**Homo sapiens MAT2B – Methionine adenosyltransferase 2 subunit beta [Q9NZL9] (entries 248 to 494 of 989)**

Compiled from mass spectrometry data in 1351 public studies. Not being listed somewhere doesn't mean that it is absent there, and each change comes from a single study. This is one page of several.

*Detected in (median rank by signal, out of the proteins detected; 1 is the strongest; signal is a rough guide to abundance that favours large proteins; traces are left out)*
• HAP1 cells: #1200 of 7100 (11 studies, middle half 1000 to 1400)
• LPS141 cells: #1200 of 6600 (1 study)
• BT-474 cells: #1100 of 5800 (4 studies, 810 to 2200)
• dermal microvascular endothelial cells: #1200 of 6700 (2 studies, 990 to 1400)
• GAMG cells: #1200 of 7000 (2 studies, 1000 to 1400)
• HaCaT cells: #920 of 3900 (7 studies, 570 to 3100)
• motor cortex: #810 of 3000 (1 study)
• iPSC-derived myoblasts: #1100 of 5700 (1 study)
• C1R cells: #700 of 2200 (1 study)
• CCRF-CEM cells: #890 of 3600 (1 study)
• A431 cells: #1200 of 6200 (4 studies, 680 to 1600)
• liver metastasis: #1200 of 7000 (1 study)
• PL-21 cells: #1100 of 5700 (1 study)
• induced pluripotent stem cells: #1300 of 7200 (19 studies, middle half 1000 to 1700)
• MIA PaCa-2 cells: #1100 of 5200 (12 studies, middle half 930 to 1300)
• AC16 cells: #1200 of 6500 (2 studies, 960 to 1400)
• BxPC-3 cells: #860 of 3300 (3 studies, 860 to 1100)
• HL-60 cells: #920 of 3800 (5 studies, 390 to 1500)
• lentoid bodies: #1400 of 8700 (1 study)
• NCI-H1568 cells: #1300 of 7200 (1 study)
• white matter: #900 of 3600 (3 studies, 880 to 1400)
• Calu-3 cells (Homo sapiens with Severe acute respiratory syndrome coronavirus 2): #1300 of 7400 (4 studies, 790 to 1400)
• cultured cancer cells: #1400 of 8300 (1 study)
• trigeminal ganglion: #720 of 2300 (1 study)
• 22Rv1 cells: #1100 of 5100 (9 studies, middle half 950 to 1100)
• A673 cells: #1200 of 5900 (2 studies, 1000 to 1300)
• HCT116 cells: #1100 of 5300 (33 studies, middle half 930 to 1300)
• 293T cells: #1100 of 5400 (2 studies, 1000 to 1200)
• PANC-1 and stellate cell co-culture: #720 of 2200 (1 study)
• acute myeloid leukemia cells: #1000 of 4300 (1 study)
• IGROV1 cells: #1100 of 5200 (1 study)
• MRC-5 cells (Homo sapiens with Simian adenovirus Y25 with Severe acute respiratory syndrome coronavirus 2): #1200 of 5900 (1 study)
• OCI-Ly1 cells: #1400 of 7900 (1 study)
• CD34+ bone marrow cells: #990 of 4100 (1 study)
• NT2-D1 cells: #1100 of 4800 (1 study)
• ML-2 cells: #1200 of 5800 (1 study)
• organotypic epidermis: #1300 of 6700 (1 study)
• tumor-associated macrophages: #1100 of 4700 (2 studies, 940 to 1200)
• THP-1 cells (Homo sapiens with Mycobacterium marinum): #860 of 3100 (1 study)
• mesangial cells: #1300 of 6800 (1 study)
• SK-N-BE(2) cells (Homo sapiens with Human alphaherpesvirus 3): #1200 of 5600 (1 study)
• KURAMOCHI cells: #1100 of 5100 (1 study)
• SW480 and SW620 cells: #950 of 3700 (1 study)
• tumor interstitial fluid: #580 of 1400 (2 studies, 210 to 950)
• U937 cells: #1200 of 5800 (5 studies, 860 to 1400)
• SQ20B cells: #890 of 3200 (1 study)
• NALM-6 cells: #1400 of 8100 (1 study)
• perirhinal cortex: #1100 of 4900 (1 study)
• duodenum: #610 of 1500 (1 study)
• pluripotent stem cell-derived neurons: #1000 of 4100 (1 study)
• BeWo b30 cells: #1000 of 4000 (1 study)
• RKO cells: #1100 of 5200 (9 studies, middle half 910 to 1200)
• BJ-5ta cells: #1300 of 6400 (1 study)
• JSQ-3 cells: #910 of 3300 (1 study)
• NB4 cells: #1100 of 4900 (2 studies, 980 to 1300)
• LS1034 cells: #1400 of 7900 (1 study)
• BLM cells: #1400 of 7700 (1 study)
• liver: #1100 of 4700 (21 studies, middle half 920 to 1500)
• Purkinje cells: #930 of 3400 (1 study)
• cancer cell lines: #1300 of 6900 (2 studies, 1300 to 1400)
• peripheral blood AML blasts: #1200 of 5500 (1 study)
• neural stem cell spheroids: #830 of 2600 (1 study)
• jejunal enteroids: #1300 of 6700 (1 study)
• thyroid gland: #1000 of 4100 (2 studies, 720 to 1300)
• UPMD2 cells: #910 of 3200 (1 study)
• low-grade serous ovarian carcinoma cell lines: #1200 of 5500 (1 study)
• EBC-1 cells: #1100 of 5000 (2 studies, 920 to 1400)
• keratinocytes: #1000 of 4100 (6 studies, 840 to 1300)
• prostate: #1100 of 4700 (2 studies, 740 to 1500)
• H4 neuroglioma cells: #950 of 3500 (1 study)
• pancreatic cancer cell lines: #960 of 3500 (1 study)
• RPTEC/TERT1 cells: #940 of 3300 (2 studies, 910 to 960)
• MCF10A cells: #950 of 3400 (11 studies, middle half 730 to 1100)
• hESC-derived organoids: #1400 of 7200 (1 study)
• HMEC-1 cells: #940 of 3300 (1 study)
• SET-2 cells: #1300 of 5900 (1 study)
• naive B cells: #940 of 3300 (2 studies, 850 to 1000)
• RCC4 cells: #1300 of 6300 (1 study)
• A549 cells (Homo sapiens with Influenza A virus): #1400 of 7100 (4 studies, 1100 to 1800)
• cerebral organoids: #1200 of 5400 (9 studies, middle half 800 to 1500)
• NIH:OVCAR-3 cells: #1200 of 4900 (1 study)
• neuroblastoma cells: #1000 of 3800 (1 study)
• pancreatic islets: #1100 of 4700 (3 studies, 1100 to 1600)
• iPSC-derived macrophages: #1100 of 4500 (4 studies, 760 to 2000)
• bronchial epithelial cells (Homo sapiens with Severe acute respiratory syndrome coronavirus 2): #1200 of 5400 (1 study)
• NCI-H2030 cells: #1200 of 5600 (2 studies, 1000 to 1500)
• H292 cells: #680 of 1700 (1 study)
• telencephalic organoids: #1300 of 5900 (1 study)
• ERα-CALUX cells: #1100 of 4700 (1 study)
• SK-N-SH cells (Homo sapiens with Severe acute respiratory syndrome coronavirus 2): #1100 of 4600 (1 study)
• N/TERT keratinocytes: #1100 of 4700 (1 study)
• SW48 cells: #960 of 3400 (1 study)
• MDA-MB-415 cells: #1100 of 4000 (1 study)
• bone marrow leukemic blasts: #770 of 2200 (1 study)
• MFM223 and MDA-MB-231 cells: #1400 of 6900 (1 study)
• jejunal enterocytes: #1300 of 6200 (1 study)
• patient-derived tumoroids: #1400 of 6600 (1 study)
• PC-3 cells: #1300 of 5800 (10 studies, middle half 1200 to 1400)
• differentiated neurons: #950 of 3200 (1 study)
• HMy2.C1R cells: #1500 of 7700 (1 study)
• HPNE cells: #1200 of 4900 (1 study)
• intervertebral disc (Homo sapiens with Mycobacterium tuberculosis): #620 of 1400 (1 study)
• bone marrow mesenchymal stem cells: #1100 of 4000 (3 studies, 950 to 1300)
• colorectal tumor: #1100 of 4000 (5 studies, 970 to 1400)
• glioblastoma cells: #1200 of 5000 (6 studies, 1000 to 1600)
• HFE cells: #690 of 1700 (1 study)
• LNCaP cells: #1300 of 6000 (7 studies, 890 to 2000)
• A1847 cells: #1100 of 4400 (1 study)
• cartilage chondrocytes: #940 of 3100 (1 study)
• germinal vesicle oocytes: #1300 of 6000 (1 study)
• GSC456 glioblastoma stem cells: #1400 of 7000 (1 study)
• HEK293T cells (Homo sapiens with Human immunodeficiency virus 2): #490 of 820 (1 study)
• endometrial organoids: #550 of 1100 (1 study)
• gingival fibroblasts (Homo sapiens with Human alphaherpesvirus 1): #1200 of 5200 (1 study)
• SKOV3-IP1 cells: #1400 of 6300 (1 study)
• peripheral blood leukemia cells: #1300 of 5600 (3 studies, 1200 to 1400)
• SeAx cells: #1000 of 3500 (1 study)
• frontal lobe: #930 of 3000 (1 study)
• glioblastoma tumor: #960 of 3100 (1 study)
• bronchial epithelial cells (Homo sapiens with Severe acute respiratory syndrome-related coronavirus): #1300 of 5400 (1 study)
• myotubes: #1000 of 3500 (2 studies, 790 to 1200)
• kidney: #950 of 3100 (8 studies, middle half 750 to 1300)
• Panc 10.05 cells: #1300 of 5500 (1 study)
• liver sinusoidal endothelial cells: #1400 of 6800 (1 study)
• ileum: #1000 of 3500 (1 study)
• THP-1 macrophages: #1200 of 4800 (9 studies, middle half 970 to 1300)
• U2OS cells: #1200 of 5000 (19 studies, middle half 1100 to 1700)
• BT-549 cells: #1300 of 5900 (4 studies, 660 to 1400)
• MM6 cells: #1300 of 5900 (1 study)
• BEAS-2B cells: #1200 of 5100 (2 studies, 980 to 1500)
• articular chondrocytes: #1500 of 7200 (1 study)
• K562 cells: #1300 of 5900 (23 studies, middle half 980 to 1600)
• DAOY cells: #1300 of 5900 (2 studies, 540 to 2200)
• UMRC-2 cells: #860 of 2400 (1 study)
• kidney organoids: #1100 of 3800 (2 studies, 820 to 1400)
• 2102Ep cells: #990 of 3200 (1 study)
• olfactory neuroepithelial cells: #950 of 2900 (1 study)
• hepatocytes: #1000 of 3500 (7 studies, 890 to 1600)
• naive pluripotent stem cells: #1200 of 4300 (1 study)
• SUIT-2.028 cells: #730 of 1700 (1 study)
• iPSC-derived endothelial cells: #1400 of 6700 (1 study)
• HK-2 cells (Homo sapiens with Severe acute respiratory syndrome coronavirus 2): #1200 of 4300 (1 study)
• pancreatic stroma: #1300 of 5300 (1 study)
• aortic valve: #1100 of 3800 (1 study)
• SCC-25 cells: #1000 of 3300 (1 study)
• OE19 cells: #1000 of 3200 (1 study)
• bone marrow reticulocytes: #750 of 1700 (1 study)
• SUP-T1 cells: #930 of 2700 (2 studies, 810 to 1100)
• pelvis: #1300 of 5400 (1 study)
• C-28/I2 cells: #1100 of 3800 (1 study)
• LX-2 cells: #1500 of 7300 (2 studies, 600 to 2500)
• tear fluid: #990 of 3000 (5 studies, 650 to 1100)
• Mono-Mac-6 cells: #1400 of 6000 (1 study)
• KG-1 cells: #1400 of 6000 (1 study)
• LS174T cells: #1200 of 4700 (2 studies, 990 to 1500)
• AC16 cells (Homo sapiens with Severe acute respiratory syndrome coronavirus 2): #1200 of 4400 (1 study)
• transplanted colon organoids: #1200 of 4700 (1 study)
• skin organoid epidermis: #1500 of 7100 (1 study)
• lung airway cells: #700 of 1500 (1 study)
• HFF-1 cells: #1200 of 4700 (4 studies, 550 to 1500)
• DKFZ-BT40 cells: #1400 of 5600 (1 study)
• macrophages: #1100 of 3600 (2 studies, 720 to 1500)
• cortical organoids: #1300 of 4900 (4 studies, 1200 to 2500)
• U251 cells: #1300 of 5400 (3 studies, 1000 to 1500)
• A549-ACE2 cells (Homo sapiens with Severe acute respiratory syndrome coronavirus 2): #1400 of 5700 (3 studies, 1200 to 1600)
• Hs 766T cells: #900 of 2400 (2 studies)
• bone marrow plasma cells: #1300 of 4900 (2 studies, 920 to 1700)
• T47D cells: #1200 of 4300 (8 studies, middle half 850 to 1400)
• dermal fibroblasts: #1300 of 5300 (10 studies, middle half 950 to 1600)
• peripheral blood mononuclear cells: #1400 of 5900 (5 studies, 680 to 1700)
• gastric cancer cell lines: #1600 of 7500 (1 study)
• oral squamous cell carcinoma: #1200 of 4600 (1 study)
• HepG2 cells: #1400 of 5800 (21 studies, middle half 1200 to 1900)
• Ewing sarcoma xenograft tumors (Homo sapiens with Mus musculus): #1400 of 5600 (1 study)
• Huh7 cells: #1600 of 7300 (10 studies, middle half 1300 to 1900)
• dental pulp stem cells: #1200 of 4400 (1 study)
• triple-negative breast cancer cells: #880 of 2300 (1 study)
• cerebellar white matter: #550 of 890 (1 study)
• HFFF2 cells: #1500 of 6700 (1 study)
• diffuse intrinsic pontine glioma cells: #950 of 2600 (1 study)
• stem cell-derived cardiomyocyte aggregates: #1200 of 4000 (1 study)
• pancreatic tumor: #1300 of 5100 (4 studies, 510 to 1400)
• Flp-In T-REx 293 cells: #1700 of 8300 (1 study)
• SK-N-BE(2)-C cells: #1300 of 4700 (1 study)
• iPSC-derived midbrain dopaminergic neurons: #1500 of 6800 (2 studies, 1000 to 2100)
• Capan-2 cells: #920 of 2400 (3 studies, 800 to 980)
• mesenchymal stem cells: #1500 of 6300 (3 studies, 1200 to 2200)
• synovial fibroblasts: #1500 of 6000 (1 study)
• ACHN cells: #1100 of 3400 (1 study)
• heart left ventricle: #1400 of 5500 (3 studies, 1100 to 1700)
• Merkel cell carcinoma xenograft tumor (Homo sapiens with Mus musculus): #2000 of 11000 (1 study)
• MDA-MB-231 cells: #1300 of 4500 (37 studies, middle half 880 to 1500)
• hippocampus: #1200 of 4100 (4 studies, 1100 to 1300)
• bronchial epithelial cells: #1200 of 3700 (3 studies, 1100 to 1200)
• SNU-C5 cells (Homo sapiens with Escherichia coli): #1800 of 9100 (1 study)
• KGN cells: #1200 of 4100 (3 studies, 1100 to 1300)
• urothelial tumor cells: #1200 of 3700 (1 study)
• HepaRG cells: #890 of 2200 (3 studies, 840 to 1300)
• A549 cells (Homo sapiens with Influenza B virus): #1400 of 5300 (1 study)
• DLD-1 cells: #1200 of 4200 (8 studies, middle half 1100 to 1300)
• HPAF-II cells: #990 of 2700 (3 studies, 620 to 1200)
• red blood cells: #580 of 930 (1 study)
• NCI-H1650 cells: #1100 of 3300 (1 study)
• entorhinal cortex: #1300 of 4800 (1 study)
• brainstem organoids: #1000 of 3000 (1 study)
• skin dermal-epidermal junction: #580 of 920 (1 study)
• pancreatic ductal adenocarcinoma xenograft (Homo sapiens with Mus musculus): #1000 of 2800 (1 study)
• pluripotent stem cells: #1400 of 5600 (1 study)
• HEL cells: #1400 of 5500 (1 study)
• H460 cells: #1300 of 4800 (2 studies, 1100 to 1500)
• tumor pericytes: #1400 of 5600 (1 study)
• MO3.13 cells: #830 of 1800 (4 studies, 120 to 1100)
• HT-1080 cells: #1400 of 5000 (5 studies, 1100 to 1600)
• SCC13 cells: #1300 of 4400 (1 study)
• HGEK-16 gingival keratinocytes (Homo sapiens with Aggregatibacter aphrophilus): #1100 of 3300 (1 study)
• temporal cortex: #1300 of 4800 (2 studies, 1100 to 1600)
• NLF cells: #1200 of 3600 (1 study)
• esophagus: #1300 of 4600 (4 studies, 560 to 1700)
• colon mucosa: #1200 of 3700 (4 studies, 590 to 1300)
• CHME3 cells: #1200 of 3800 (1 study)
• myoblasts (Homo sapiens with Zika virus): #1100 of 3300 (1 study)
• myoblasts: #1000 of 2700 (2 studies, 900 to 1100)
• head and neck squamous cell carcinoma tumor: #1900 of 9200 (1 study)
• HCA2 fibroblasts: #870 of 2000 (1 study)
• blood neutrophils: #1200 of 3900 (8 studies, middle half 840 to 1400)
• colon: #1300 of 4400 (6 studies, 840 to 2300)
• WPMY-1 cells: #1100 of 3100 (1 study)
• AMO-1 cells: #1200 of 3900 (2 studies)
• astrocytes (Homo sapiens with Human immunodeficiency virus 1 with Severe acute respiratory syndrome coronavirus 2): #1500 of 5600 (1 study)
• NCM460 cells: #720 of 1300 (1 study)
• A-498 cells: #1400 of 5300 (2 studies, 1100 to 1800)
• KM12 cells: #1500 of 5500 (2 studies, 1400 to 1500)
• MKN cells: #930 of 2200 (1 study)
• iPSC-derived neural cells: #1800 of 8300 (1 study)
• trophectoderm stem cells: #1100 of 3000 (1 study)
• sperm: #1400 of 5000 (5 studies, 1200 to 2000)
• CA1 region of hippocampus: #1400 of 5300 (1 study)
• HGEK-16 gingival keratinocytes: #1100 of 3100 (1 study)
• KG-1a cells: #1500 of 6000 (1 study)
• vertebra bone marrow: #1500 of 5400 (1 study)
• Huh1 cells: #1500 of 5900 (2 studies, 1200 to 1900)
• SUIT-2 cells: #950 of 2300 (2 studies)
• left ventricle: #1400 of 5000 (5 studies, 1100 to 2000)
• breast: #1500 of 5900 (3 studies, 790 to 1900)
• kidney tubular epithelial cells: #1900 of 9200 (1 study)
• pancreatic neuroendocrine neoplasm: #1700 of 7000 (1 study)
• skin fibroblasts: #1200 of 3900 (8 studies, middle half 1100 to 1600)